## KIF21A (Kinesin-like protein KIF21A), Homo sapiens [Q7Z4S6] (entries 1 to 211 of 633)

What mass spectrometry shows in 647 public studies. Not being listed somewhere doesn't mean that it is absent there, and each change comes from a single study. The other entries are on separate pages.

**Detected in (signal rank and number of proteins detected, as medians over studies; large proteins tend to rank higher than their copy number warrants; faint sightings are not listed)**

iPSC-derived neuronal cells: #190 of 7600 (1 study)
hematopoietic stem cells: #180 of 3500 (1 study)
MAST109 cells: #280 of 8700 (1 study)
premotor cortex: #210 of 3700 (1 study)
iPSC-derived retinal pigment epithelium: #330 of 7600 (1 study)
iPSC-derived neural cells: #370 of 8300 (1 study)
KCNR cells: #390 of 8700 (1 study)
RC-K8 cells: #380 of 7800 (1 study)
Mast97 cells: #430 of 8700 (1 study)
prefrontal cortex: #410 of 5000 (2 studies, 260 to 560)
GSC456 glioblastoma stem cells: #500 of 7000 (1 study)
SK-N-BE(2) cells (Homo sapiens with Human alphaherpesvirus 3): #460 of 5600 (1 study)
imBMEP-A cells: #400 of 3500 (1 study)
IMR-32 cells: #410 of 3200 (1 study)
hippocampal graft (Homo sapiens with Mus musculus): #650 of 7600 (1 study)
HCCLM3 cells: #590 of 5800 (1 study)
substantia nigra: #540 of 4800 (3 studies, 420 to 1100)
CHP-212 cells: #350 of 1900 (1 study)
Hep3B2.1-7 cells: #690 of 6600 (1 study)
neuroblastoma cells: #540 of 3800 (1 study)
COR-L24 cells: #830 of 8500 (1 study)
SH-SY5Y cells: #780 of 7100 (15 studies, middle half 350 to 1100)
cultured breast cell line: #790 of 6900 (1 study)
nasal epithelium ALI culture: #650 of 4300 (1 study)
retinal pigment epithelium: #860 of 7100 (1 study)
cortical organoids: #720 of 4900 (4 studies, 290 to 1500)
Huh7 cells (Homo sapiens with MERS coronavirus): #900 of 6900 (1 study)
nasal epithelium ALI culture (Homo sapiens with Severe acute respiratory syndrome coronavirus 2): #710 of 4300 (1 study)
renal proximal tubular epithelial cells (Homo sapiens with BK polyomavirus): #940 of 7500 (1 study)
KMS-34 cells: #750 of 4700 (1 study)
renal proximal tubular epithelial cells: #950 of 7500 (1 study)
dorsolateral prefrontal cortex: #590 of 2800 (1 study)
midbrain organoids: #750 of 4400 (2 studies, 520 to 990)
SK-N-BE(2) cells: #930 of 6600 (2 studies, 470 to 1400)
hippocampus: #740 of 4100 (3 studies, 420 to 860)
A549 cells (Homo sapiens with Simian adenovirus Y25 with Severe acute respiratory syndrome coronavirus 2): #930 of 6400 (1 study)
soleus muscle: #910 of 5800 (1 study)
tumor pericytes: #900 of 5600 (1 study)
JJN-3 cells: #1100 of 8400 (1 study)
small airway: #630 of 2600 (1 study)
UPMM3 cells: #710 of 3200 (1 study)
2-cell embryo: #990 of 6100 (1 study)
iPSC-derived neurons: #1100 of 6800 (6 studies, 890 to 4300)
embryoid bodies: #1100 of 7200 (1 study)
HaCaT cells (Homo sapiens with Human alphaherpesvirus 1): #1000 of 5800 (1 study)
SK-N-SH cells (Homo sapiens with Japanese encephalitis virus): #750 of 3200 (1 study)
CHME3 cells: #830 of 3800 (1 study)
BE(2)-C cells: #1000 of 5400 (2 studies, 920 to 1100)
bronchoalveolar lavage fluid (Homo sapiens with Severe acute respiratory syndrome coronavirus 2): #370 of 720 (1 study)
cerebral cortex: #1000 of 5500 (5 studies, 410 to 2300)
cerebellum: #850 of 3700 (5 studies, 360 to 1700)
SNU-423 cells: #1100 of 6600 (1 study)
hESC-derived organoids: #1200 of 7200 (1 study)
temporal cortex: #1000 of 4800 (2 studies, 950 to 1000)
SK-N-SH cells (Homo sapiens with Severe acute respiratory syndrome coronavirus 2): #980 of 4600 (1 study)
SNU-C5 cells (Homo sapiens with Escherichia coli): #1400 of 9100 (1 study)
iPSC-derived cortical neurons: #1100 of 5500 (2 studies, 100 to 2100)
D283 Med cells: #1500 of 9600 (1 study)
pluripotent stem cell-derived neurons: #960 of 4100 (1 study)
differentiated SH-SY5Y cells: #550 of 1300 (1 study)
SK-N-SH cells (Homo sapiens with West Nile virus): #870 of 3200 (1 study)
Huh7 cells (Homo sapiens with SARS coronavirus): #1200 of 6500 (1 study)
germinal vesicle oocytes: #1200 of 6000 (1 study)
SK-N-BE(2)-C cells: #1100 of 4700 (1 study)
naive pluripotent stem cells: #1000 of 4300 (1 study)
NBL-S cells: #970 of 3900 (1 study)
SNU-C5 cells: #1400 of 8000 (1 study)
urothelial cells: #1400 of 7500 (1 study)
SK-N-SH cells: #900 of 3300 (1 study)
sensorimotor cortex: #890 of 3200 (1 study)
MEL202 R625G-DEG cells: #1400 of 7900 (1 study)
white matter: #700 of 2000 (6 studies, 380 to 1600)
glioblastoma tumor: #890 of 3100 (1 study)
induced neurons: #1200 of 5900 (5 studies, 350 to 1400)
urothelial cells (Homo sapiens with BK polyomavirus): #1400 of 7500 (1 study)
A549-hACE2 cells (Homo sapiens with Severe acute respiratory syndrome coronavirus 2): #1300 of 6700 (1 study)
NIH:OVCAR-3 cells: #1100 of 4900 (1 study)
92-1 cells: #880 of 2900 (1 study)
middle temporal gyrus: #940 of 3200 (1 study)
A549 cells (Homo sapiens with Severe acute respiratory syndrome coronavirus 2): #1300 of 5500 (2 studies, 500 to 2000)
SD-1 cells: #1300 of 5700 (1 study)
A549-hACE2 cells: #1400 of 6700 (1 study)
A-498 cells: #1500 of 7400 (1 study)
NB1 cells: #1600 of 8300 (2 studies, 760 to 2400)
NCI-H929 cells: #1600 of 8500 (1 study)
LGG275 astrocytoma cells: #1300 of 5300 (1 study)
brainstem: #1100 of 4000 (1 study)
neural progenitor cells: #1400 of 5700 (5 studies, 1300 to 2600)
LS180 cells: #1900 of 11000 (1 study)
pancreatic neuroendocrine neoplasm: #1500 of 7000 (1 study)
honeycomb cyst airway: #1100 of 3500 (1 study)
lung airway cells: #730 of 1500 (1 study)
Purkinje cells: #1100 of 3400 (1 study)
bone marrow plasma cells: #1500 of 5900 (1 study)
tear fluid: #1000 of 3000 (5 studies, 310 to 1400)
upper respiratory tract swabs (Homo sapiens with Severe acute respiratory syndrome coronavirus 2): #670 of 1200 (1 study)
tear fluid and conjunctival cells: #630 of 1100 (1 study)
LS1034 cells: #1700 of 7900 (1 study)
KG-1a cells: #1500 of 6000 (1 study)
TT cells: #1800 of 8100 (1 study)
LN-229 cells: #650 of 1100 (1 study)
cervical squamous cell carcinoma cells: #1600 of 6300 (1 study)
LM3 cells: #1500 of 5300 (1 study)
WaGa cells (Homo sapiens with Merkel cell polyomavirus): #1300 of 4200 (1 study)
Merkel cell carcinoma xenograft tumor (Homo sapiens with Mus musculus): #2100 of 11000 (1 study)
ES-2 cells: #1400 of 4800 (1 study)
NLF cells: #1200 of 3600 (1 study)
KBM-7 cells: #1800 of 7500 (1 study)
frontal cortex: #1300 of 3700 (5 studies, 230 to 1800)
cortical neurons: #980 of 2200 (1 study)
prostate tumor orthograft (Homo sapiens with Mus musculus): #1100 of 3000 (1 study)
NCI-H1568 cells: #1800 of 7200 (1 study)
AsPC-1 cells: #1600 of 5300 (2 studies, 1200 to 1900)
UPMD2 cells: #1200 of 3200 (1 study)
differentiated neural progenitor cells: #1700 of 5900 (1 study)
patient-derived glioblastoma cells: #1400 of 4100 (1 study)
CaOV3 cells: #1600 of 5000 (1 study)
Caco-2 cells (Homo sapiens with Severe acute respiratory syndrome coronavirus 2): #1600 of 5200 (3 studies, 1600 to 3000)
stem cell-derived cerebral organoids: #1700 of 5600 (1 study)
diffuse intrinsic pontine glioma cells: #1300 of 3300 (1 study)
KM12L4a cells: #1700 of 5600 (1 study)
MKL-1 cells (Homo sapiens with Merkel cell polyomavirus): #1500 of 3900 (1 study)
Huh7 cells: #2000 of 7200 (11 studies, middle half 1300 to 2900)
cerebellar cortex: #910 of 1500 (1 study)
neural stem cell spheroids: #1200 of 2600 (1 study)
SU.86.86 cells: #2100 of 7900 (1 study)
olfactory bulb: #1300 of 3000 (2 studies, 950 to 1700)
PeTa cells: #1400 of 3700 (1 study)
OVCAR-8 cells: #2000 of 6600 (1 study)
high-grade glioma: #1600 of 4600 (1 study)
MCF7 and T47D cells: #2100 of 7400 (1 study)
C3A cells: #1400 of 3400 (1 study)
DLD-1 cells: #2000 of 6600 (5 studies, 1500 to 4400)
esophagus: #1900 of 6000 (1 study)
brain: #1700 of 4700 (5 studies, 630 to 3200)
Huh-7 Lunet cells: #1300 of 2700 (1 study)
OV81.2 cells: #2100 of 7200 (1 study)
temporal lobe: #1500 of 3800 (1 study)
293T cells (Homo sapiens with Severe acute respiratory syndrome coronavirus 2): #2200 of 7600 (1 study)
mammary epithelial and breast cancer cell lines: #1600 of 4300 (1 study)
22Rv1 cells: #1900 of 5600 (6 studies, 1600 to 3000)
dentate gyrus: #1800 of 4900 (1 study)
iPSC-derived dopaminergic neurons: #2400 of 8800 (1 study)
HEK293T cells (Homo sapiens with Severe acute respiratory syndrome coronavirus 2): #1900 of 5200 (1 study)
A549 cells (Homo sapiens with Influenza A virus): #2400 of 8600 (3 studies, 2100 to 3400)
cerebral organoids: #2000 of 6100 (7 studies, 1100 to 2600)
occipital cortex: #1600 of 3800 (1 study)
cultured adipocytes: #2000 of 6000 (1 study)
parietal cortex: #1600 of 3700 (1 study)
293T cells: #2200 of 7600 (1 study)
K029A cells: #2100 of 6600 (1 study)
Ishikawa cells: #1900 of 5400 (2 studies, 1100 to 2700)
lung adenocarcinoma cells: #2200 of 7100 (2 studies, 1800 to 2600)
A2780 cells: #2200 of 7300 (3 studies, 820 to 5200)
SU-DIPGXIII cells: #1300 of 2600 (1 study)
SaOS-2 cells: #2200 of 7000 (1 study)
SCaBER cells: #2000 of 5400 (1 study)
HPAC cells: #2100 of 6100 (1 study)
SW480 cells: #2400 of 7900 (3 studies, 2000 to 4400)
stem cell-derived islets: #1900 of 4700 (1 study)
Caco-2 cells: #2100 of 6000 (4 studies, 1200 to 3200)
NT2-D1 cells: #1900 of 4800 (1 study)
motor cortex: #1500 of 3000 (1 study)
LM2 cells: #2400 of 7400 (1 study)
brain organoids (Homo sapiens with Oropouche virus): #2000 of 5200 (1 study)
Huh7 cells (Homo sapiens with Severe acute respiratory syndrome coronavirus 2): #2100 of 5900 (2 studies, 1600 to 2600)
neural stem cells: #2500 of 8400 (2 studies, 2200 to 2800)
RKO cells: #2200 of 6500 (6 studies, 720 to 3800)
kidney tubular epithelial cells: #2700 of 9200 (1 study)
ocular surface: #1100 of 1600 (1 study)
Panc 10.05 cells: #2100 of 5500 (1 study)
UM-UC-3 cells: #2000 of 5200 (1 study)
SKOV3-IP1 cells: #2200 of 6300 (1 study)
frontal lobe: #1500 of 3000 (1 study)
iPSC-derived midbrain dopaminergic neurons: #2300 of 6800 (2 studies, 1600 to 3100)
glioblastoma cells: #2300 of 6400 (5 studies, 1000 to 6800)
A549 cells: #2400 of 6900 (21 studies, middle half 1500 to 3100)
cancer cell lines: #2400 of 6900 (2 studies, 1800 to 3000)
OVSAHO cells: #2000 of 5000 (1 study)
ovarian clear cell carcinoma cells: #2300 of 6100 (1 study)
KURAMOCHI cells: #2100 of 5100 (1 study)
embryonic stem cells: #2500 of 7200 (5 studies, 1100 to 3700)
HD-MB03 cells: #1900 of 4300 (2 studies, 1800 to 2000)
Huh1 cells: #2300 of 5900 (2 studies, 1100 to 3400)
kidney tubulointerstitium: #2500 of 6800 (1 study)
medulloblastoma: #2600 of 7700 (2 studies, 1300 to 3900)
JHOC-5 cells: #2500 of 6900 (2 studies, 1000 to 4000)
MDA-MB-468 cells: #3100 of 11000 (1 study)
HUVEC-CS cells: #2300 of 5900 (1 study)
HaCaT cells: #2800 of 8400 (3 studies, 1100 to 4400)
SK-MEL-28 cells: #3200 of 11000 (1 study)
EA.hy926 cells: #2700 of 7900 (2 studies, 670 to 4700)
kidney cortex: #2400 of 6200 (1 study)
skeletal muscle: #2200 of 5100 (1 study)
T-REx-293 cells: #2600 of 7100 (2 studies, 2500 to 2600)
iPSC-derived midbrain progenitor cells: #2500 of 6700 (1 study)
cultured cancer cells: #2800 of 8300 (1 study)
skull: #2200 of 5100 (1 study)
neurons: #2400 of 5800 (1 study)
MKN cells: #1500 of 2200 (1 study)
double-positive cells: #2400 of 5800 (1 study)
SUM159PT cells: #2500 of 6000 (4 studies, 1200 to 3800)
H1688 cells: #1500 of 2200 (1 study)
SW620 cells: #2600 of 6700 (4 studies, 1700 to 3300)
U2OS cells: #2600 of 6700 (11 studies, middle half 2600 to 3800)
lymphoma cell lines: #3100 of 9100 (1 study)
medulla oblongata: #1800 of 2900 (1 study)
LNCaP AI cells: #2700 of 6700 (1 study)
stem cell-derived cardiomyocyte aggregates: #2100 of 4000 (1 study)
trigeminal ganglion: #1600 of 2300 (1 study)
epithelial cells: #1800 of 2900 (1 study)